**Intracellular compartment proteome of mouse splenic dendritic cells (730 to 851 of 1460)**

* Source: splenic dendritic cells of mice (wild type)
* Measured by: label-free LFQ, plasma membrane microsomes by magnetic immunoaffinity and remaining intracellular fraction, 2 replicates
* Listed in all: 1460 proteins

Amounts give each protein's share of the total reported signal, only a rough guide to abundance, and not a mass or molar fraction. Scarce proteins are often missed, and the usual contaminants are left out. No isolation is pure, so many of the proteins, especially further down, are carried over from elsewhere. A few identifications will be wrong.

{"gene": "Psmb9", "accession": "P28076", "description": "Proteasome subunit beta type-9", "share (ppm)": 120, "seen_in": "2/2"}
{"gene": "Samhd1", "accession": "Q60710", "description": "Deoxynucleoside triphosphate triphosphohydrolase SAMHD1", "share (ppm)": 120, "seen_in": "2/2"}
{"gene": "Dbn1", "accession": "Q9QXS6", "description": "Drebrin", "share (ppm)": 120, "seen_in": "2/2"}
{"gene": "Mpdu1", "accession": "Q9R0Q9", "description": "Mannose-P-dolichol utilization defect 1 protein", "share (ppm)": 120, "seen_in": "2/2"}
{"gene": "Uqcrq", "accession": "Q9CQ69", "description": "Cytochrome b-c1 complex subunit 8", "share (ppm)": 120, "seen_in": "2/2"}
{"gene": "Nceh1", "accession": "Q8BLF1", "description": "Neutral cholesterol ester hydrolase 1", "share (ppm)": 120, "seen_in": "2/2"}
{"gene": "Psmd12", "accession": "Q9D8W5", "description": "26S proteasome non-ATPase regulatory subunit 12", "share (ppm)": 120, "seen_in": "2/2"}
{"gene": "Clptm1", "accession": "Q8VBZ3", "description": "Putative lipid scramblase CLPTM1", "share (ppm)": 120, "seen_in": "2/2"}
{"gene": "Ftl1", "accession": "P29391", "description": "Ferritin light chain 1", "share (ppm)": 120, "seen_in": "2/2"}
{"gene": "Ruvbl2", "accession": "Q9WTM5", "description": "RuvB-like 2", "share (ppm)": 120, "seen_in": "2/2"}
{"gene": "Rps28", "accession": "P62858", "description": "Small ribosomal subunit protein eS28", "share (ppm)": 120, "seen_in": "1/2"}
{"gene": "Atad1", "accession": "Q9D5T0", "description": "Outer mitochondrial transmembrane helix translocase", "share (ppm)": 120, "seen_in": "2/2"}
{"gene": "Elovl1", "accession": "Q9JLJ5", "description": "Very long chain fatty acid elongase 1", "share (ppm)": 120, "seen_in": "2/2"}
{"gene": "Arhgef1", "accession": "Q61210", "description": "Rho guanine nucleotide exchange factor 1", "share (ppm)": 120, "seen_in": "2/2"}
{"gene": "Dpm1", "accession": "O70152", "description": "Dolichol-phosphate mannosyltransferase subunit 1", "share (ppm)": 120, "seen_in": "2/2"}
{"gene": "Psmb2", "accession": "Q9R1P3", "description": "Proteasome subunit beta type-2", "share (ppm)": 120, "seen_in": "2/2"}
{"gene": "Ctsa", "accession": "P16675", "description": "Lysosomal protective protein", "share (ppm)": 120, "seen_in": "2/2"}
{"gene": "Pccb", "accession": "Q99MN9", "description": "Propionyl-CoA carboxylase beta chain, mitochondrial", "share (ppm)": 120, "seen_in": "2/2"}
{"gene": "Eif3l", "accession": "Q8QZY1", "description": "Eukaryotic translation initiation factor 3 subunit L", "share (ppm)": 120, "seen_in": "2/2"}
{"gene": "Snrpb/Snrpn", "accession": "P27048", "description": "Small nuclear ribonucleoprotein-associated protein B", "share (ppm)": 120, "seen_in": "2/2"}
{"gene": "Gfm1", "accession": "Q8K0D5", "description": "Elongation factor G, mitochondrial", "share (ppm)": 120, "seen_in": "2/2"}
{"gene": "Srsf2", "accession": "Q62093", "description": "Serine/arginine-rich splicing factor 2", "share (ppm)": 120, "seen_in": "2/2"}
{"gene": "Pmpcb", "accession": "Q9CXT8", "description": "Mitochondrial-processing peptidase subunit beta", "share (ppm)": 120, "seen_in": "2/2"}
{"gene": "Timm8a1", "accession": "Q9WVA2", "description": "Mitochondrial import inner membrane translocase subunit Tim8 A", "share (ppm)": 120, "seen_in": "2/2"}
{"gene": "Acot2/Acot1", "accession": "Q9QYR9", "description": "Acyl-coenzyme A thioesterase 2, mitochondrial", "share (ppm)": 120, "seen_in": "2/2"}
{"gene": "Rab27a/Rab27b", "accession": "Q9ERI2", "description": "Ras-related protein Rab-27A", "share (ppm)": 120, "seen_in": "2/2"}
{"gene": "Mesd", "accession": "Q9ERE7", "description": "LRP chaperone MESD", "share (ppm)": 120, "seen_in": "2/2"}
{"gene": "Hars2", "accession": "Q99KK9", "description": "Histidine--tRNA ligase, mitochondrial", "share (ppm)": 120, "seen_in": "1/2"}
{"gene": "Sf3a3", "accession": "Q9D554", "description": "Splicing factor 3A subunit 3", "share (ppm)": 120, "seen_in": "2/2"}
{"gene": "Eif3b", "accession": "Q8JZQ9", "description": "Eukaryotic translation initiation factor 3 subunit B", "share (ppm)": 110, "seen_in": "2/2"}
{"gene": "Atp1b3", "accession": "P97370", "description": "Sodium/potassium-transporting ATPase subunit beta-3", "share (ppm)": 110, "seen_in": "2/2"}
{"gene": "Lpcat1", "accession": "Q3TFD2", "description": "Lysophosphatidylcholine acyltransferase 1", "share (ppm)": 110, "seen_in": "2/2"}
{"gene": "Cnp", "accession": "P16330", "description": "2',3'-cyclic-nucleotide 3'-phosphodiesterase", "share (ppm)": 110, "seen_in": "2/2"}
{"gene": "Pitrm1", "accession": "Q8K411", "description": "Presequence protease, mitochondrial", "share (ppm)": 110, "seen_in": "2/2"}
{"gene": "Tor1a", "accession": "Q9ER39", "description": "Torsin-1A", "share (ppm)": 110, "seen_in": "2/2"}
{"gene": "Slc12a9", "accession": "Q99MR3", "description": "Solute carrier family 12 member 9", "share (ppm)": 110, "seen_in": "2/2"}
{"gene": "Tecr", "accession": "Q9CY27", "description": "Very-long-chain enoyl-CoA reductase", "share (ppm)": 110, "seen_in": "2/2"}
{"gene": "Pip4p1", "accession": "Q3TWL2", "description": "Type 1 phosphatidylinositol 4,5-bisphosphate 4-phosphatase", "share (ppm)": 110, "seen_in": "2/2"}
{"gene": "Ap1m1", "accession": "P35585", "description": "AP-1 complex subunit mu-1", "share (ppm)": 110, "seen_in": "2/2"}
{"gene": "Timm9", "accession": "Q9WV98", "description": "Mitochondrial import inner membrane translocase subunit Tim9", "share (ppm)": 110, "seen_in": "2/2"}
{"gene": "Tsfm", "accession": "Q9CZR8", "description": "Elongation factor Ts, mitochondrial", "share (ppm)": 110, "seen_in": "2/2"}
{"gene": "Snrpa1", "accession": "P57784", "description": "U2 small nuclear ribonucleoprotein A'", "share (ppm)": 110, "seen_in": "2/2"}
{"gene": "Vti1b", "accession": "O88384", "description": "Vesicle transport through interaction with t-SNAREs homolog 1B", "share (ppm)": 110, "seen_in": "2/2"}
{"gene": "Alg5", "accession": "Q9DB25", "description": "Dolichyl-phosphate beta-glucosyltransferase", "share (ppm)": 110, "seen_in": "2/2"}
{"gene": "Ddx3y/D1Pas1", "accession": "Q62095", "description": "ATP-dependent RNA helicase DDX3Y", "share (ppm)": 110, "seen_in": "2/2"}
{"gene": "Samm50", "accession": "Q8BGH2", "description": "Sorting and assembly machinery component 50 homolog", "share (ppm)": 110, "seen_in": "2/2"}
{"gene": "Cmtm7", "accession": "Q9ESD6", "description": "CKLF-like MARVEL transmembrane domain-containing protein 7", "share (ppm)": 110, "seen_in": "2/2"}
{"gene": "Oas1a", "accession": "P11928", "description": "2'-5'-oligoadenylate synthase 1A", "share (ppm)": 110, "seen_in": "2/2"}
{"gene": "Smc2", "accession": "Q8CG48", "description": "Structural maintenance of chromosomes protein 2", "share (ppm)": 110, "seen_in": "2/2"}
{"gene": "Mtx1", "accession": "P47802", "description": "Metaxin-1", "share (ppm)": 110, "seen_in": "2/2"}
{"gene": "Fuca1", "accession": "Q99LJ1", "description": "Tissue alpha-L-fucosidase", "share (ppm)": 110, "seen_in": "2/2"}
{"gene": "Ccdc47", "accession": "Q9D024", "description": "PAT complex subunit CCDC47", "share (ppm)": 110, "seen_in": "2/2"}
{"gene": "Elmo2", "accession": "Q8BHL5", "description": "Engulfment and cell motility protein 2", "share (ppm)": 110, "seen_in": "2/2"}
{"gene": "Gng2", "accession": "P63213", "description": "Guanine nucleotide-binding protein G(I)/G(S)/G(O) subunit gamma-2", "share (ppm)": 110, "seen_in": "2/2"}
{"gene": "Itpr3", "accession": "P70227", "description": "Inositol 1,4,5-trisphosphate-gated calcium channel ITPR3", "share (ppm)": 110, "seen_in": "2/2"}
{"gene": "Snrpd1", "accession": "P62315", "description": "Small nuclear ribonucleoprotein Sm D1", "share (ppm)": 110, "seen_in": "2/2"}
{"gene": "Tfrc", "accession": "Q62351", "description": "Transferrin receptor protein 1", "share (ppm)": 110, "seen_in": "2/2"}
{"gene": "Rab7b", "accession": "Q8VEA8", "description": "Ras-related protein Rab-7b", "share (ppm)": 110, "seen_in": "2/2"}
{"gene": "Armc10", "accession": "Q9D0L7", "description": "Armadillo repeat-containing protein 10", "share (ppm)": 110, "seen_in": "2/2"}
{"gene": "Fdxr", "accession": "Q61578", "description": "NADPH:adrenodoxin oxidoreductase, mitochondrial", "share (ppm)": 110, "seen_in": "2/2"}
{"gene": "Dhrs7", "accession": "Q9CXR1", "description": "Dehydrogenase/reductase SDR family member 7", "share (ppm)": 110, "seen_in": "2/2"}
{"gene": "Lamp2", "accession": "P17047", "description": "Lysosome-associated membrane glycoprotein 2", "share (ppm)": 100, "seen_in": "2/2"}
{"gene": "Sun2", "accession": "Q8BJS4", "description": "SUN domain-containing protein 2", "share (ppm)": 100, "seen_in": "2/2"}
{"gene": "Clec10a", "accession": "P49300", "description": "C-type lectin domain family 10 member A", "share (ppm)": 100, "seen_in": "2/2"}
{"gene": "Eef1g", "accession": "Q9D8N0", "description": "Elongation factor 1-gamma", "share (ppm)": 100, "seen_in": "2/2"}
{"gene": "Mmut", "accession": "P16332", "description": "Methylmalonyl-CoA mutase, mitochondrial", "share (ppm)": 100, "seen_in": "2/2"}
{"gene": "Hck", "accession": "P08103", "description": "Tyrosine-protein kinase HCK", "share (ppm)": 100, "seen_in": "2/2"}
{"gene": "Lnpk", "accession": "Q7TQ95", "description": "Endoplasmic reticulum junction formation protein lunapark", "share (ppm)": 100, "seen_in": "2/2"}
{"gene": "Ly86", "accession": "O88188", "description": "Lymphocyte antigen 86", "share (ppm)": 100, "seen_in": "2/2"}
{"gene": "Eif3f", "accession": "Q9DCH4", "description": "Eukaryotic translation initiation factor 3 subunit F", "share (ppm)": 100, "seen_in": "2/2"}
{"gene": "Tkt", "accession": "P40142", "description": "Transketolase", "share (ppm)": 100, "seen_in": "2/2"}
{"gene": "Ldha", "accession": "P06151", "description": "L-lactate dehydrogenase A chain", "share (ppm)": 100, "seen_in": "2/2"}
{"gene": "Agpat1", "accession": "O35083", "description": "1-acyl-sn-glycerol-3-phosphate acyltransferase alpha", "share (ppm)": 100, "seen_in": "2/2"}
{"gene": "Cpox", "accession": "P36552", "description": "Oxygen-dependent coproporphyrinogen-III oxidase, mitochondrial", "share (ppm)": 100, "seen_in": "2/2"}
{"gene": "Gzma", "accession": "P11032", "description": "Granzyme A", "share (ppm)": 100, "seen_in": "2/2"}
{"gene": "Kctd12", "accession": "Q6WVG3", "description": "BTB/POZ domain-containing protein KCTD12", "share (ppm)": 100, "seen_in": "2/2"}
{"gene": "Fbl", "accession": "P35550", "description": "rRNA 2'-O-methyltransferase fibrillarin", "share (ppm)": 100, "seen_in": "2/2"}
{"gene": "Trappc3", "accession": "O55013", "description": "Trafficking protein particle complex subunit 3", "share (ppm)": 100, "seen_in": "2/2"}
{"gene": "Cyrib", "accession": "Q921M7", "description": "CYFIP-related Rac1 interactor B", "share (ppm)": 100, "seen_in": "2/2"}
{"gene": "Nsdhl", "accession": "Q9R1J0", "description": "Sterol-4-alpha-carboxylate 3-dehydrogenase, decarboxylating", "share (ppm)": 100, "seen_in": "2/2"}
{"gene": "Ociad1", "accession": "Q9CRD0", "description": "OCIA domain-containing protein 1", "share (ppm)": 100, "seen_in": "2/2"}
{"gene": "Rap2c", "accession": "Q8BU31", "description": "Ras-related protein Rap-2c", "share (ppm)": 99, "seen_in": "2/2"}
{"gene": "Q9D937", "accession": "Q9D937", "description": "Uncharacterized protein C11orf98 homolog", "share (ppm)": 99, "seen_in": "2/2"}
{"gene": "Stat1", "accession": "P42225", "description": "Signal transducer and activator of transcription 1", "share (ppm)": 99, "seen_in": "2/2"}
{"gene": "Eif3e", "accession": "P60229", "description": "Eukaryotic translation initiation factor 3 subunit E", "share (ppm)": 99, "seen_in": "2/2"}
{"gene": "Ermp1", "accession": "Q3UVK0", "description": "Endoplasmic reticulum metallopeptidase 1", "share (ppm)": 99, "seen_in": "2/2"}
{"gene": "Abhd12", "accession": "Q99LR1", "description": "Lysophosphatidylserine lipase ABHD12", "share (ppm)": 99, "seen_in": "2/2"}
{"gene": "Trpv2", "accession": "Q9WTR1", "description": "Transient receptor potential cation channel subfamily V member 2", "share (ppm)": 98, "seen_in": "2/2"}
{"gene": "Srsf5", "accession": "O35326", "description": "Serine/arginine-rich splicing factor 5", "share (ppm)": 98, "seen_in": "2/2"}
{"gene": "Cyp20a1", "accession": "Q8BKE6", "description": "Cytochrome P450 20A1", "share (ppm)": 98, "seen_in": "2/2"}
{"gene": "Cdc5l", "accession": "Q6A068", "description": "Cell division cycle 5-like protein", "share (ppm)": 98, "seen_in": "2/2"}
{"gene": "Prpf6", "accession": "Q91YR7", "description": "Pre-mRNA-processing factor 6", "share (ppm)": 98, "seen_in": "2/2"}
{"gene": "Sypl1", "accession": "O09117", "description": "Synaptophysin-like protein 1", "share (ppm)": 97, "seen_in": "2/2"}
{"gene": "Sptlc2", "accession": "P97363", "description": "Serine palmitoyltransferase 2", "share (ppm)": 97, "seen_in": "2/2"}
{"gene": "Mtrex", "accession": "Q9CZU3", "description": "Exosome RNA helicase MTR4", "share (ppm)": 97, "seen_in": "2/2"}
{"gene": "Ppp1ca", "accession": "P62137", "description": "Serine/threonine-protein phosphatase PP1-alpha catalytic subunit", "share (ppm)": 97, "seen_in": "2/2"}
{"gene": "Serbp1", "accession": "Q9CY58", "description": "SERPINE1 mRNA-binding protein 1", "share (ppm)": 96, "seen_in": "2/2"}
{"gene": "Cdk5rap3", "accession": "Q99LM2", "description": "CDK5 regulatory subunit-associated protein 3", "share (ppm)": 96, "seen_in": "2/2"}
{"gene": "Cad", "accession": "B2RQC6", "description": "Multifunctional protein CAD", "share (ppm)": 96, "seen_in": "2/2"}
{"gene": "Fcgrt", "accession": "Q61559", "description": "IgG receptor FcRn large subunit p51", "share (ppm)": 96, "seen_in": "2/2"}
{"gene": "Lipa", "accession": "Q9Z0M5", "description": "Lysosomal acid lipase/cholesteryl ester hydrolase", "share (ppm)": 96, "seen_in": "1/2"}
{"gene": "Supt16h", "accession": "Q920B9", "description": "FACT complex subunit SPT16", "share (ppm)": 95, "seen_in": "2/2"}
{"gene": "Bst2", "accession": "Q8R2Q8", "description": "Bone marrow stromal antigen 2", "share (ppm)": 95, "seen_in": "2/2"}
{"gene": "Hint2", "accession": "Q9D0S9", "description": "Adenosine 5'-monophosphoramidase HINT2", "share (ppm)": 95, "seen_in": "2/2"}
{"gene": "Dbt", "accession": "P53395", "description": "Lipoamide acyltransferase component of branched-chain alpha-keto acid dehydrogenase complex, mitochondrial", "share (ppm)": 95, "seen_in": "2/2"}
{"gene": "Rbm39", "accession": "Q8VH51", "description": "RNA-binding protein 39", "share (ppm)": 94, "seen_in": "2/2"}
{"gene": "Hnrnph1", "accession": "O35737", "description": "Heterogeneous nuclear ribonucleoprotein H", "share (ppm)": 94, "seen_in": "2/2"}
{"gene": "Ndufb9", "accession": "Q9CQJ8", "description": "NADH dehydrogenase [ubiquinone] 1 beta subcomplex subunit 9", "share (ppm)": 93, "seen_in": "2/2"}
{"gene": "Trim14", "accession": "Q8BVW3", "description": "Tripartite motif-containing protein 14", "share (ppm)": 93, "seen_in": "2/2"}
{"gene": "Copg2", "accession": "Q9QXK3", "description": "Coatomer subunit gamma-2", "share (ppm)": 93, "seen_in": "2/2"}
{"gene": "Rbm8a", "accession": "Q9CWZ3", "description": "RNA-binding protein 8A", "share (ppm)": 93, "seen_in": "2/2"}
{"gene": "Mboat7", "accession": "Q8CHK3", "description": "Membrane-bound acylglycerophosphatidylinositol O-acyltransferase MBOAT7", "share (ppm)": 92, "seen_in": "2/2"}
{"gene": "Fus", "accession": "P56959", "description": "RNA-binding protein FUS", "share (ppm)": 92, "seen_in": "2/2"}
{"gene": "Hsdl1", "accession": "Q8BTX9", "description": "Inactive hydroxysteroid dehydrogenase-like protein 1", "share (ppm)": 91, "seen_in": "2/2"}
{"gene": "Copz1", "accession": "P61924", "description": "Coatomer subunit zeta-1", "share (ppm)": 91, "seen_in": "2/2"}
{"gene": "Ptma", "accession": "P26350", "description": "Prothymosin alpha", "share (ppm)": 91, "seen_in": "2/2"}
{"gene": "Pnpt1", "accession": "Q8K1R3", "description": "Polyribonucleotide nucleotidyltransferase 1, mitochondrial", "share (ppm)": 91, "seen_in": "2/2"}
{"gene": "Sigmar1", "accession": "O55242", "description": "Sigma non-opioid intracellular receptor 1", "share (ppm)": 90, "seen_in": "2/2"}
{"gene": "Vkorc1l1", "accession": "Q6TEK5", "description": "Vitamin K epoxide reductase complex subunit 1-like protein 1", "share (ppm)": 90, "seen_in": "2/2"}
{"gene": "Tmem33", "accession": "Q9CR67", "description": "Transmembrane protein 33", "share (ppm)": 90, "seen_in": "2/2"}
{"gene": "Actn4", "accession": "P57780", "description": "Alpha-actinin-4", "share (ppm)": 90, "seen_in": "1/2"}
{"gene": "Sf3a1", "accession": "Q8K4Z5", "description": "Splicing factor 3A subunit 1", "share (ppm)": 89, "seen_in": "2/2"}